Membrane protein (BP2751), Bordetella pertussis [Q7VVC6]

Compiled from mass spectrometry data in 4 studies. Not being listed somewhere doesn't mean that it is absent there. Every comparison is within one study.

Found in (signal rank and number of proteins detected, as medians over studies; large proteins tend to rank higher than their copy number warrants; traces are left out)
• cultured cells  rank 760 of 1500 (3 studies, 550 to 940)

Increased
• hfq deletion vs wild type, both in iron-depleted medium [Bordetella pertussis Tohama I cultured in Steiner-Scholte medium]: quantified only in hfq mutant iron-depleted (n=4)
• iron-depleted vs iron-replete medium, hfq mutant [Bordetella pertussis Tohama I cultured in Steiner-Scholte medium]: quantified only in hfq mutant iron-depleted (n=4)